## Protein abundance in mouse hippocampal and cortical brain slices (rows 1–454 of 4088)

Hippocampus and cortex from wild-type mice and from mice lacking the autophagy gene Atg5 in forebrain neurons (CamKII-Cre driven deletion) were cut into thick slices. The slices were kept in culture medium and briefly exposed either to vehicle (DMSO) or to forskolin, which raises cAMP and activates protein kinase A. This page pools all genotypes and treatments to describe the general protein make-up of the slices.

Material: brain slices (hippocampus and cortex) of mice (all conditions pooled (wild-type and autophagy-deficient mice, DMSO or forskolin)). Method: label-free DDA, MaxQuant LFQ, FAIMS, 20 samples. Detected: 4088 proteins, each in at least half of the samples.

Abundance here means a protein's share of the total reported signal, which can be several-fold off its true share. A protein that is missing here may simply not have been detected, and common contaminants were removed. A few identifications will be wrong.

  Tuba1b, Tubulin alpha-1B chain — 1.8%
  Sptan1, Spectrin alpha chain, non-erythrocytic 1 — 1.7%
  Tubb4b, Tubulin beta-4B chain — 1.6%
  Atp1a3, Sodium/potassium-transporting ATPase subunit alpha-3 — 1.5%
  Actb/Actg1, Actin, cytoplasmic 1 — 1.2%
  Sptbn1, Spectrin beta chain, non-erythrocytic 1 — 1.2%
  Cltc, Clathrin heavy chain 1 — 1.2%
  Stxbp1, Syntaxin-binding protein 1 — 1.2%
  Gapdh, Glyceraldehyde-3-phosphate dehydrogenase — 1.1%
  Atp5f1b, ATP synthase F(1) complex catalytic subunit beta, mitochondrial — 0.99%
  Calm3/Calm2/Calm1, Calmodulin-3 — 0.87%
  Dpysl2, Dihydropyrimidinase-related protein 2 — 0.75%
  Camk2a, Calcium/calmodulin-dependent protein kinase type II subunit alpha — 0.72%
  Atp5f1a, ATP synthase F(1) complex subunit alpha, mitochondrial — 0.71%
  Pkm, Pyruvate kinase PKM — 0.69%
  Aldoa, Fructose-bisphosphate aldolase A — 0.67%
  Aco2, Aconitate hydratase, mitochondrial — 0.67%
  Mbp, Myelin basic protein — 0.61%
  Hspa8, Heat shock cognate 71 kDa protein — 0.59%
  Ywhaz, 14-3-3 protein zeta/delta — 0.56%
  Ckb, Creatine kinase B-type — 0.55%
  Basp1, Brain acid soluble protein 1 — 0.54%
  Glul, Glutamine synthetase — 0.53%
  Syn1, Synapsin-1 — 0.53%
  Dync1h1, Cytoplasmic dynein 1 heavy chain 1 — 0.48%
  Dnm1, Dynamin-1 — 0.47%
  Atp6v1a, V-type proton ATPase catalytic subunit A — 0.43%
  Syt1, Synaptotagmin-1 — 0.43%
  Atp1b1, Sodium/potassium-transporting ATPase subunit beta-1 — 0.43%
  Map2, Microtubule-associated protein 2 — 0.4%
  Nsf, Vesicle-fusing ATPase — 0.4%
  Map1a, Microtubule-associated protein 1A — 0.39%
  Nefm, Neurofilament medium polypeptide — 0.38%
  Hk1, Hexokinase-1 — 0.38%
  Slc25a4, ADP/ATP translocase 1 — 0.38%
  Atp6v1b2, V-type proton ATPase subunit B, brain isoform — 0.37%
  H2bc4/H2bc18/H2bc9/…, Histone H2B type 1-C/E/G — 0.36%
  Mdh2, Malate dehydrogenase, mitochondrial — 0.35%
  Ank2, Ankyrin-2 — 0.34%
  Eef1a2, Elongation factor 1-alpha 2 — 0.34%
  Ina, Alpha-internexin — 0.32%
  Atp1a1, Sodium/potassium-transporting ATPase subunit alpha-1 — 0.32%
  Ap2b1, AP-2 complex subunit beta — 0.32%
  Sptbn2, Spectrin beta chain — 0.31%
  Got1, Aspartate aminotransferase, cytoplasmic — 0.31%
  Nefl, Neurofilament light polypeptide — 0.31%
  Idh3a, Isocitrate dehydrogenase [NAD] subunit alpha, mitochondrial — 0.3%
  Eno1, Alpha-enolase — 0.3%
  Pgk1, Phosphoglycerate kinase 1 — 0.3%
  Uchl1, Ubiquitin carboxyl-terminal hydrolase isozyme L1 — 0.29%
  Hsp90aa1, Heat shock protein HSP 90-alpha — 0.27%
  Ywhag, 14-3-3 protein gamma — 0.27%
  Hspd1, 60 kDa heat shock protein, mitochondrial — 0.26%
  Snca, Alpha-synuclein — 0.25%
  Cldn11, Claudin-11 — 0.25%
  Ppia, Peptidyl-prolyl cis-trans isomerase A — 0.25%
  Snap25, Synaptosomal-associated protein 25 — 0.25%
  Syn2, Synapsin-2 — 0.25%
  Gnao1, Guanine nucleotide-binding protein G(o) subunit alpha — 0.25%
  Hsp90ab1, Heat shock protein HSP 90-beta — 0.25%
  Ywhae, 14-3-3 protein epsilon — 0.24%
  Septin5, Septin-5 — 0.24%
  Plec, Plectin — 0.24%
  Slc1a2, Excitatory amino acid transporter 2 — 0.24%
  Atp2b1, Plasma membrane calcium-transporting ATPase 1 — 0.24%
  Ldhb, L-lactate dehydrogenase B chain — 0.23%
  Uqcrc1, Cytochrome b-c1 complex subunit 1, mitochondrial — 0.23%
  Idh3b, Isocitrate dehydrogenase — 0.22%
  Atp1a2, Sodium/potassium-transporting ATPase subunit alpha-2 — 0.22%
  Ckmt1, Creatine kinase U-type, mitochondrial — 0.22%
  Mdh1, Malate dehydrogenase, cytoplasmic — 0.22%
  Glud1, Glutamate dehydrogenase 1, mitochondrial — 0.22%
  Rab3a, Ras-related protein Rab-3A — 0.22%
  Map1b, Microtubule-associated protein 1B — 0.21%
  Cnp, 2',3'-cyclic-nucleotide 3'-phosphodiesterase — 0.21%
  Uqcrc2, Cytochrome b-c1 complex subunit 2, mitochondrial — 0.21%
  Hnrnpa2b1, Heterogeneous nuclear ribonucleoproteins A2/B1 — 0.21%
  Gpi, Glucose-6-phosphate isomerase — 0.2%
  Stx1b, Syntaxin-1B — 0.2%
  Ap2m1, AP-2 complex subunit mu — 0.2%
  Pfkm, ATP-dependent 6-phosphofructokinase, muscle type — 0.2%
  Myh10, Myosin-10 — 0.2%
  Tpi1, Triosephosphate isomerase — 0.2%
  Ldha, L-lactate dehydrogenase A chain — 0.2%
  Nme2, Nucleoside diphosphate kinase B — 0.2%
  Cntn1, Contactin-1 — 0.19%
  Tubb2a, Tubulin beta-2A chain — 0.19%
  Ywhab, 14-3-3 protein beta/alpha — 0.19%
  Pygb, Glycogen phosphorylase, brain form — 0.19%
  Cox5a, Cytochrome c oxidase subunit 5A, mitochondrial — 0.19%
  Gdi1, Rab GDP dissociation inhibitor alpha — 0.19%
  Map6, Microtubule-associated protein 6 — 0.19%
  Gstp1, Glutathione S-transferase P 1 — 0.19%
  Crmp1, Dihydropyrimidinase-related protein 1 — 0.19%
  Aldoc, Fructose-bisphosphate aldolase C — 0.18%
  Gstm1, Glutathione S-transferase Mu 1 — 0.18%
  Ap2a1, AP-2 complex subunit alpha-1 — 0.18%
  Cs, Citrate synthase, mitochondrial — 0.18%
  Myo5a, Unconventional myosin-Va — 0.18%
  Ncdn, Neurochondrin — 0.18%
  Ap2a2, AP-2 complex subunit alpha-2 — 0.18%
  Atp2b2, Plasma membrane calcium-transporting ATPase 2 — 0.18%
  Pgam1, Phosphoglycerate mutase 1 — 0.18%
  Septin7, Septin-7 — 0.18%
  Atp2a2, Sarcoplasmic/endoplasmic reticulum calcium ATPase 2 — 0.17%
  Hnrnpa3, Heterogeneous nuclear ribonucleoprotein A3 — 0.17%
  Wdr1, WD repeat-containing protein 1 — 0.17%
  Atp5f1c, ATP synthase F(1) complex subunit gamma, mitochondrial — 0.17%
  Got2, Aspartate aminotransferase, mitochondrial — 0.17%
  Vdac1, Non-selective voltage-gated ion channel VDAC1 — 0.17%
  Pdha1, Pyruvate dehydrogenase E1 component subunit alpha, somatic form, mitochondrial — 0.17%
  Atp6v0a1, V-type proton ATPase 116 kDa subunit a 1 — 0.16%
  Ogdh, 2-oxoglutarate dehydrogenase complex component E1 — 0.16%
  Dmxl2, DmX-like protein 2 — 0.16%
  Sv2a, Synaptic vesicle glycoprotein 2A — 0.16%
  Slc12a5, Solute carrier family 12 member 5 — 0.16%
  Ppp3ca, Protein phosphatase 3 catalytic subunit alpha — 0.16%
  Dlg4, Disks large homolog 4 — 0.16%
  Sdha, Succinate dehydrogenase [ubiquinone] flavoprotein subunit, mitochondrial — 0.16%
  Bsn, Protein bassoon — 0.15%
  Hspa4, Heat shock 70 kDa protein 4 — 0.15%
  Dlat, Dihydrolipoyllysine-residue acetyltransferase component of pyruvate dehydrogenase complex, mitochondrial — 0.15%
  Ndufs1, NADH-ubiquinone oxidoreductase 75 kDa subunit, mitochondrial — 0.15%
  Ncam1, Neural cell adhesion molecule 1 — 0.15%
  Synj1, Synaptojanin-1 — 0.15%
  Gnb2, Guanine nucleotide-binding protein G(I)/G(S)/G(T) subunit beta-2 — 0.15%
  Gnai1, Guanine nucleotide-binding protein G(i) subunit alpha-1 — 0.15%
  Mapt, Microtubule-associated protein tau — 0.15%
  Epb41l3, Band 4.1-like protein 3 — 0.15%
  Clta, Clathrin light chain A — 0.15%
  Cyfip2, Cytoplasmic FMR1-interacting protein 2 — 0.14%
  Coro1a, Coronin-1A — 0.14%
  Psmd3, 26S proteasome non-ATPase regulatory subunit 3 — 0.14%
  Tkt, Transketolase — 0.14%
  Rac1, Ras-related C3 botulinum toxin substrate 1 — 0.14%
  Tnr, Tenascin-R — 0.14%
  Gap43, Neuromodulin — 0.14%
  Tuba1a, Tubulin alpha-1A chain — 0.14%
  Actn1, F-actin cross-linking protein — 0.14%
  Eno2, Gamma-enolase — 0.14%
  Nptn, Neuroplastin — 0.14%
  Mapk1, Mitogen-activated protein kinase 1 — 0.14%
  Cfl1, Cofilin-1 — 0.14%
  Napb, Beta-soluble NSF attachment protein — 0.14%
  Nfasc, Neurofascin — 0.14%
  Dbn1, Drebrin — 0.13%
  Tubb3, Tubulin beta-3 chain — 0.13%
  Prdx2, Peroxiredoxin-2 — 0.13%
  Sod2, Superoxide dismutase [Mn], mitochondrial — 0.13%
  Calr, Calreticulin — 0.13%
  Epb41l1, Erythrocyte membrane protein band 4.1 like 1 — 0.13%
  Sh3gl2, Endophilin-A1 — 0.13%
  Arpc1a, Actin-related protein 2/3 complex subunit 1A — 0.13%
  Immt, MICOS complex subunit Mic60 — 0.13%
  Gdi2, Rab GDP dissociation inhibitor beta — 0.13%
  Prdx1, Peroxiredoxin-1 — 0.13%
  Eef2, Elongation factor 2 — 0.13%
  Fkbp1a, Peptidyl-prolyl cis-trans isomerase FKBP1A — 0.13%
  Ppp2r1a, Serine/threonine-protein phosphatase 2A 65 kDa regulatory subunit A alpha isoform — 0.13%
  Capza2, F-actin-capping protein subunit alpha-2 — 0.12%
  Tppp, Tubulin polymerization-promoting protein — 0.12%
  Ywhah, 14-3-3 protein eta — 0.12%
  Stx1a, Syntaxin-1A — 0.12%
  Sucla2, Succinate--CoA ligase [ADP-forming] subunit beta, mitochondrial — 0.12%
  Slc3a2, Amino acid transporter heavy chain SLC3A2 — 0.12%
  Cap1, Adenylyl cyclase-associated protein 1 — 0.12%
  Atp5pb, ATP synthase peripheral stalk subunit b, mitochondrial — 0.12%
  Tpm1, Tropomyosin 1, alpha — 0.12%
  Uqcrb, Cytochrome b-c1 complex subunit 7 — 0.12%
  Tuba4a, Tubulin alpha-4A chain — 0.12%
  Nefh, Neurofilament heavy polypeptide — 0.12%
  Gpm6a, Neuronal membrane glycoprotein M6-a — 0.12%
  Bin1, Myc box-dependent-interacting protein 1 — 0.12%
  Syp, Synaptophysin — 0.12%
  Tpm3, Tropomyosin 3, gamma — 0.12%
  Pebp1, Phosphatidylethanolamine-binding protein 1 — 0.12%
  H2ax, Histone H2AX — 0.12%
  Snap91, Clathrin coat assembly protein AP180 — 0.12%
  Nckap1, Nck-associated protein 1 — 0.11%
  Uba1, Ubiquitin-like modifier-activating enzyme 1 — 0.11%
  Camk2b, Calcium/calmodulin-dependent protein kinase type II subunit beta — 0.11%
  Atp5po, ATP synthase peripheral stalk subunit OSCP, mitochondrial — 0.11%
  Gnb1, Guanine nucleotide-binding protein G(I)/G(S)/G(T) subunit beta-1 — 0.11%
  Amph, Amphiphysin — 0.11%
  Gls, Glutaminase kidney isoform, mitochondrial — 0.11%
  Ogdhl, 2-oxoglutarate dehydrogenase-like, mitochondrial — 0.11%
  Pclo, Protein piccolo — 0.11%
  Pdhb, Pyruvate dehydrogenase E1 component subunit beta, mitochondrial — 0.11%
  Vcp, Transitional endoplasmic reticulum ATPase — 0.11%
  Plcb1, 1-phosphatidylinositol 4,5-bisphosphate phosphodiesterase beta-1 — 0.11%
  Ggt7, Glutathione hydrolase 7 — 0.1%
  Rab14, Ras-related protein Rab-14 — 0.1%
  Gpd2, Glycerol-3-phosphate dehydrogenase, mitochondrial — 0.1%
  Dlg2, Disks large homolog 2 — 0.1%
  Cisd1, CDGSH iron-sulfur domain-containing protein 1 — 0.1%
  Acat1, Acetyl-CoA acetyltransferase, mitochondrial — 0.1%
  Septin8, Septin-8 — 0.1%
  Syngap1, Synaptic Ras GTPase activating protein 1 homolog (rat) — 0.1%
  Fh, Fumarate hydratase, mitochondrial — 0.1%
  Pdia3, Protein disulfide-isomerase A3 — 0.1%
  Cadps, Calcium-dependent secretion activator 1 — 0.1%
  Pacsin1, Protein kinase C and casein kinase substrate in neurons protein 1 — 0.1%
  Arf3, ADP-ribosylation factor 3 — 0.1%
  Dld, Dihydrolipoyl dehydrogenase, mitochondrial — 0.099%
  Fscn1, Fascin — 0.099%
  Prdx5, Peroxiredoxin-5, mitochondrial — 0.097%
  Abat, 4-aminobutyrate aminotransferase, mitochondrial — 0.097%
  Cycs, Cytochrome c, somatic — 0.096%
  Atp2b3, Calcium-transporting ATPase — 0.096%
  Cltb, Clathrin light chain B — 0.096%
  Septin3, Neuronal-specific septin-3 — 0.095%
  Rap1gds1, Rap1 GTPase-GDP dissociation stimulator 1 — 0.095%
  Oxr1, Oxidation resistance protein 1 — 0.095%
  Ahcyl1, S-adenosylhomocysteine hydrolase-like protein 1 — 0.094%
  Tufm, Elongation factor Tu, mitochondrial — 0.094%
  Oxct1, Succinyl-CoA:3-ketoacid coenzyme A transferase 1, mitochondrial — 0.094%
  Cox6b1, Cytochrome c oxidase subunit 6B1 — 0.094%
  Rtn4, Reticulon-4 — 0.093%
  Fasn, Fatty acid synthase — 0.093%
  Hspa9, Stress-70 protein, mitochondrial — 0.093%
  Cend1, Cell cycle exit and neuronal differentiation protein 1 — 0.092%
  Atp5pf, ATP synthase peripheral stalk subunit F6, mitochondrial — 0.09%
  Prkcg, Protein kinase C gamma type — 0.09%
  Hspa12a, Heat shock 70 kDa protein 12A — 0.09%
  Sirpa, Tyrosine-protein phosphatase non-receptor type substrate 1 — 0.089%
  Vsnl1, Visinin-like protein 1 — 0.089%
  Wdr7, WD repeat-containing protein 7 — 0.088%
  Hnrnpu, Heterogeneous nuclear ribonucleoprotein U — 0.088%
  Stip1, Stress-induced-phosphoprotein 1 — 0.088%
  Srcin1, SRC kinase signaling inhibitor 1 — 0.088%
  Cand1, Cullin-associated NEDD8-dissociated protein 1 — 0.088%
  Dpysl3, Dihydropyrimidinase-related protein 3 — 0.087%
  Hspa5, Endoplasmic reticulum chaperone BiP — 0.086%
  Dpysl5, Dihydropyrimidinase-related protein 5 — 0.086%
  Ndufv1, NADH dehydrogenase [ubiquinone] flavoprotein 1, mitochondrial — 0.086%
  Ppp3r1, Calcineurin subunit B type 1 — 0.085%
  Idh3g, Isocitrate dehydrogenase [NAD] subunit gamma 1, mitochondrial — 0.085%
  Add1, Alpha-adducin — 0.085%
  Atp5pd, ATP synthase peripheral stalk subunit d, mitochondrial — 0.084%
  Atp6v1c1, V-type proton ATPase subunit C 1 — 0.084%
  Napg, Gamma-soluble NSF attachment protein — 0.083%
  Mpp2, MAGUK p55 subfamily member 2 — 0.083%
  Atp6v1h, V-type proton ATPase subunit H — 0.083%
  Prkcb, Protein kinase C beta type — 0.083%
  Atp5f1d, ATP synthase F(1) complex subunit delta, mitochondrial — 0.083%
  Vamp2/Vamp3, Vesicle-associated membrane protein 2 — 0.083%
  Capzb, F-actin-capping protein subunit beta — 0.082%
  Atp6v1g2, V-type proton ATPase subunit G 2 — 0.082%
  Dlst, Dihydrolipoyllysine-residue succinyltransferase component of 2-oxoglutarate dehydrogenase complex, mitochondrial — 0.082%
  Cox5b, Cytochrome c oxidase subunit 5B, mitochondrial — 0.082%
  Hnrnpl, Heterogeneous nuclear ribonucleoprotein L — 0.081%
  Gda, Guanine deaminase — 0.081%
  Psd3, PH and SEC7 domain-containing protein 3 — 0.08%
  Pfkp, ATP-dependent 6-phosphofructokinase, platelet type — 0.08%
  Add2, Beta-adducin — 0.079%
  Ca2, Carbonic anhydrase 2 — 0.079%
  Camkv, CaM kinase-like vesicle-associated protein — 0.079%
  Atp6v1d, V-type proton ATPase subunit D — 0.079%
  Dstn, Destrin — 0.078%
  Rph3a, Rabphilin-3A — 0.077%
  Rhoa, Transforming protein RhoA — 0.077%
  Hint1, Adenosine 5'-monophosphoramidase HINT1 — 0.077%
  Gnb5, Guanine nucleotide-binding protein subunit beta-5 — 0.076%
  Prdx3, Thioredoxin-dependent peroxide reductase, mitochondrial — 0.076%
  Tubb5, Tubulin beta-5 chain — 0.075%
  Cox4i1, Cytochrome c oxidase subunit 4 isoform 1, mitochondrial — 0.075%
  Slc25a11, Mitochondrial 2-oxoglutarate/malate carrier protein — 0.074%
  Opa1, Dynamin-like GTPase OPA1, mitochondrial — 0.074%
  Dpysl4, Dihydropyrimidinase-related protein 4 — 0.074%
  Bcan, Brevican core protein — 0.074%
  Hsp90b1, Endoplasmin — 0.073%
  Park7, Parkinson disease protein 7 homolog — 0.073%
  Cadm3, Cell adhesion molecule 3 — 0.073%
  Macf1, Microtubule-actin cross-linking factor 1, isoforms 1/2/3/4 — 0.073%
  Rab1a, Ras-related protein Rab-1A — 0.073%
  Gria2, Glutamate receptor 2 — 0.073%
  Actn4, Alpha-actinin-4 — 0.073%
  Tomm70, Mitochondrial import receptor subunit TOM70 — 0.072%
  Hpcal1, Hippocalcin-like protein 1 — 0.072%
  Myh9, Myosin-9 — 0.071%
  Eef1a1, Elongation factor 1-alpha 1 — 0.071%
  Cap2, Adenylyl cyclase-associated protein 2 — 0.07%
  Anxa6, Annexin A6 — 0.07%
  Prdx6, Peroxiredoxin-6 — 0.07%
  Psap, Prosaposin — 0.07%
  Septin11, Septin-11 — 0.07%
  Aak1, AP2-associated protein kinase 1 — 0.07%
  Igsf8, Immunoglobulin superfamily member 8 — 0.069%
  Cct8, T-complex protein 1 subunit theta — 0.069%
  Dctn1, Dynactin subunit 1 — 0.069%
  Arpc2, Actin-related protein 2/3 complex subunit 2 — 0.069%
  Slc25a12, Electrogenic aspartate/glutamate antiporter SLC25A12, mitochondrial — 0.069%
  Ctnna2, Catenin alpha-2 — 0.069%
  Ndufs2, NADH dehydrogenase [ubiquinone] iron-sulfur protein 2, mitochondrial — 0.068%
  Pc, Pyruvate carboxylase, mitochondrial — 0.068%
  Cct3, T-complex protein 1 subunit gamma — 0.067%
  Cox6a1, Cytochrome c oxidase subunit 6A1, mitochondrial — 0.067%
  Csnk2a1, Casein kinase II subunit alpha — 0.067%
  Actr3, Actin-related protein 3 — 0.066%
  Slc25a5, ADP/ATP translocase 2 — 0.066%
  Atp6v1e1, V-type proton ATPase subunit E 1 — 0.066%
  Phf24, PHD finger protein 24 — 0.066%
  Canx, Calnexin — 0.066%
  Slc1a3, Excitatory amino acid transporter 1 — 0.066%
  Pfkl, ATP-dependent 6-phosphofructokinase, liver type — 0.065%
  Mtco2, Cytochrome c oxidase subunit 2 — 0.065%
  Atp2b4, Plasma membrane calcium-transporting ATPase 4 — 0.065%
  Dclk1, Serine/threonine-protein kinase DCLK1 — 0.065%
  Dynll2, Dynein light chain 2, cytoplasmic — 0.064%
  Ndufa9, NADH dehydrogenase [ubiquinone] 1 alpha subcomplex subunit 9, mitochondrial — 0.063%
  Slc25a22, Mitochondrial glutamate carrier 1 — 0.063%
  Dnm1l, Dynamin-1-like protein — 0.063%
  Cct2, T-complex protein 1 subunit beta — 0.063%
  Lrp1, Prolow-density lipoprotein receptor-related protein 1 — 0.062%
  Ctbp1, C-terminal-binding protein 1 — 0.062%
  Tmsb4x, Thymosin beta-4 — 0.062%
  Plp1, Myelin proteolipid protein — 0.062%
  Hnrnpa1, Heterogeneous nuclear ribonucleoprotein A1 — 0.062%
  Prkar2b, cAMP-dependent protein kinase type II-beta regulatory subunit — 0.062%
  Arpc3, Actin-related protein 2/3 complex subunit 3 — 0.062%
  Suclg1, Succinate--CoA ligase [ADP/GDP-forming] subunit alpha, mitochondrial — 0.062%
  Gstm5, Glutathione S-transferase Mu 5 — 0.061%
  Hspa4l, Heat shock 70 kDa protein 4L — 0.061%
  Hpcal4, Hippocalcin-like protein 4 — 0.06%
  Ctnnb1, Catenin beta-1 — 0.06%
  Eif5a/Eif5a2, Eukaryotic translation initiation factor 5A-1 — 0.06%
  Kpnb1, Importin subunit beta-1 — 0.06%
  Ryr2, Ryanodine receptor 2 — 0.06%
  Phb2, Prohibitin-2 — 0.06%
  Hspe1, 10 kDa heat shock protein, mitochondrial — 0.06%
  Otub1, Ubiquitin thioesterase OTUB1 — 0.06%
  Cyrib, CYFIP-related Rac1 interactor B — 0.06%
  Gnaq, Guanine nucleotide-binding protein G(q) subunit alpha — 0.059%
  Gfap, Glial fibrillary acidic protein — 0.059%
  Ak1, Adenylate kinase isoenzyme 1 — 0.059%
  Ndufa8, NADH dehydrogenase [ubiquinone] 1 alpha subcomplex subunit 8 — 0.059%
  Pfn2, Profilin-2 — 0.059%
  Myo18a, Unconventional myosin-XVIIIa — 0.059%
  Lsamp, Limbic system-associated membrane protein — 0.059%
  Gprin1, G protein-regulated inducer of neurite outgrowth 1 — 0.059%
  Ncam2, Neural cell adhesion molecule 2 — 0.059%
  Ube2n, Ubiquitin-conjugating enzyme E2 N — 0.058%
  Hsph1, Heat shock protein 105 kDa — 0.058%
  Hadha, Trifunctional enzyme subunit alpha, mitochondrial — 0.058%
  Map2k1, Dual specificity mitogen-activated protein kinase kinase 1 — 0.058%
  Dnajc5, DnaJ homolog subfamily C member 5 — 0.058%
  Dpp6, A-type potassium channel modulatory protein DPP6 — 0.058%
  Cacna2d1, Voltage-dependent calcium channel subunit alpha-2/delta-1 — 0.058%
  Lgi1, Leucine-rich glioma-inactivated protein 1 — 0.057%
  Dbi, Acyl-CoA-binding protein — 0.056%
  Ap3b2, AP-3 complex subunit beta-2 — 0.056%
  Dync1li1, Cytoplasmic dynein 1 light intermediate chain 1 — 0.056%
  Cplx2, Complexin-2 — 0.056%
  Matr3, Matrin-3 — 0.056%
  Cyc1, Cytochrome c1, heme protein, mitochondrial — 0.056%
  Scn2a, Sodium channel protein type 2 subunit alpha — 0.055%
  Uqcrfs1, Cytochrome b-c1 complex subunit Rieske, mitochondrial — 0.055%
  Ptprz1, Receptor-type tyrosine-protein phosphatase zeta — 0.055%
  Opcml, Opioid binding protein/cell adhesion molecule-like — 0.055%
  Vps35, Vacuolar protein sorting-associated protein 35 — 0.055%
  Rps27a, Ubiquitin-ribosomal protein eS31 fusion protein — 0.055%
  Ndrg2, Protein NDRG2 — 0.055%
  Ncan, Neurocan core protein — 0.054%
  Ywhaq, 14-3-3 protein theta — 0.054%
  Myl6, Myosin light polypeptide 6 — 0.054%
  Nipsnap2, Protein NipSnap homolog 2 — 0.054%
  Ppp1ca, Serine/threonine-protein phosphatase PP1-alpha catalytic subunit — 0.053%
  Rtn3, Reticulon-3 — 0.053%
  Arhgdia, Rho GDP-dissociation inhibitor 1 — 0.053%
  Dnajc6, Auxilin — 0.053%
  Idh2, Isocitrate dehydrogenase [NADP], mitochondrial — 0.053%
  Rab2a, Ras-related protein Rab-2A — 0.053%
  Tln2, Talin-2 — 0.053%
  Marcks, Myristoylated alanine-rich C-kinase substrate — 0.053%
  Gatd3, Glutamine amidotransferase-like class 1 domain-containing protein 3, mitochondrial — 0.053%
  Rtn1, Reticulon-1 — 0.052%
  Acly, ATP-citrate synthase — 0.052%
  Erc2, ERC protein 2 — 0.051%
  Ran, GTP-binding nuclear protein Ran — 0.051%
  Gng2, Guanine nucleotide-binding protein G(I)/G(S)/G(O) subunit gamma-2 — 0.051%
  Fabp5, Fatty acid-binding protein 5 — 0.051%
  Sncb, Beta-synuclein — 0.051%
  Cct4, T-complex protein 1 subunit delta — 0.05%
  Aldh2, Aldehyde dehydrogenase, mitochondrial — 0.05%
  P4hb, Protein disulfide-isomerase — 0.05%
  Grin1, Glutamate receptor ionotropic, NMDA 1 — 0.05%
  Rab11b/Rab11a, Ras-related protein Rab-11B — 0.05%
  Cracdl, Capping protein inhibiting regulator of actin like — 0.049%
  Synpo, Synaptopodin — 0.049%
  H3c2/H3c1, Histone H3.2 — 0.049%
  Slc4a10, Sodium-driven chloride bicarbonate exchanger — 0.048%
  Nipsnap1, Protein NipSnap homolog 1 — 0.048%
  Hmgb1, High mobility group protein B1 — 0.048%
  Akr1b1, Aldo-keto reductase family 1 member B1 — 0.048%
  Ppp2ca, Serine/threonine-protein phosphatase 2A catalytic subunit alpha isoform — 0.048%
  Npepps, Puromycin-sensitive aminopeptidase — 0.048%
  Pi4ka, Phosphatidylinositol 4-kinase alpha — 0.048%
  Phyhipl, Phytanoyl-CoA hydroxylase-interacting protein-like — 0.048%
  Gpm6b, Neuronal membrane glycoprotein M6-b — 0.048%
  Mag, Myelin-associated glycoprotein — 0.048%
  Ndufs3, NADH dehydrogenase [ubiquinone] iron-sulfur protein 3, mitochondrial — 0.048%
  Atp1b2, Sodium/potassium-transporting ATPase subunit beta-2 — 0.047%
  Kif5c, Kinesin heavy chain isoform 5C — 0.047%
  Nrxn3, Neurexin-3 — 0.047%
  Vdac2, Non-selective voltage-gated ion channel VDAC2 — 0.047%
  Dlg1, Disks large homolog 1 — 0.047%
  Pde2a, cGMP-dependent 3',5'-cyclic phosphodiesterase — 0.046%
  Homer1, Homer protein homolog 1 — 0.046%
  Usp5, Ubiquitin carboxyl-terminal hydrolase 5 — 0.046%
  Hnrnpk, Heterogeneous nuclear ribonucleoprotein K — 0.046%
  Tpt1, Translationally-controlled tumor protein — 0.046%
  Vapa, Vesicle-associated membrane protein-associated protein A — 0.046%
  Gnai2, Guanine nucleotide-binding protein G(i) subunit alpha-2 — 0.046%
  Itpr1, Inositol 1,4,5-trisphosphate-gated calcium channel ITPR1 — 0.046%
  Dctn2, Dynactin subunit 2 — 0.046%
  Nbea, Neurobeachin — 0.046%
  Aldh6a1, Methylmalonate-semialdehyde/malonate-semialdehyde dehydrogenase [acylating], mitochondrial — 0.046%
  Iqsec1, IQ motif and Sec7 domain 1 — 0.046%
  Camk2d, calcium/calmodulin-dependent protein kinase — 0.045%
  Nrcam, Neuronal cell adhesion molecule — 0.045%
  Dars1, Aspartate--tRNA ligase, cytoplasmic — 0.045%
  Scrn1, Secernin-1 — 0.045%
  Atl1, Atlastin-1 — 0.045%
  Palm, Paralemmin-1 — 0.045%
  Crym, Ketimine reductase mu-crystallin — 0.045%
  Rps3, Small ribosomal subunit protein uS3 — 0.044%
  Acot7, Cytosolic acyl coenzyme A thioester hydrolase — 0.044%
  Prnp, Major prion protein — 0.044%
  Uqcrq, Cytochrome b-c1 complex subunit 8 — 0.044%
  Abi1, Abl interactor 1 — 0.044%
  Pafah1b2, Platelet-activating factor acetylhydrolase IB subunit alpha2 — 0.044%
  Gad2, Glutamate decarboxylase 2 — 0.044%
  Camk2g, calcium/calmodulin-dependent protein kinase — 0.044%
  Usp9x, Ubiquitin carboxyl-terminal hydrolase 9X — 0.043%
  Lancl2, LanC-like protein 2 — 0.043%
  Cadm1, Cell adhesion molecule 1 — 0.043%
  Atp5if1, ATPase inhibitor, mitochondrial — 0.043%
  Cct6a, T-complex protein 1 subunit zeta — 0.043%
  Phb1, Prohibitin 1 — 0.043%
  Prkacb, cAMP-dependent protein kinase catalytic subunit beta — 0.042%
  Rpl4, Large ribosomal subunit protein uL4 — 0.042%
  Dhx9, ATP-dependent RNA helicase A — 0.042%
  Cbr1, Carbonyl reductase [NADPH] 1 — 0.042%
  Cct5, T-complex protein 1 subunit epsilon — 0.042%
  Lmna, Prelamin-A/C — 0.042%
  Ddah1, N(G),N(G)-dimethylarginine dimethylaminohydrolase 1 — 0.042%
  Pak1, Serine/threonine-protein kinase PAK 1 — 0.042%
  Ndufs4, NADH dehydrogenase [ubiquinone] iron-sulfur protein 4, mitochondrial — 0.042%
  Ppa1, Inorganic pyrophosphatase — 0.042%
  Sgip1, SH3-containing GRB2-like protein 3-interacting protein 1 — 0.042%
  Kcnab2, Voltage-gated potassium channel subunit beta-2 — 0.041%
  Vcan, Versican core protein — 0.041%
  Cpne6, Copine-6 — 0.041%
  Rack1, Small ribosomal subunit protein RACK1 — 0.041%

Neuronal and synaptic proteins dominate the top of the list: the neuron-specific sodium pump subunit Atp1a3, Stxbp1, synapsin-1, synaptotagmin-1, dynamin-1 and CaMKII alpha sit alongside tubulins, spectrins and glycolytic enzymes. Myelin basic protein, neurofilaments and the astrocytic enzyme glutamine synthetase show that glia and axons are also represented. Values are each protein's share of the total measured protein intensity, not absolute amounts.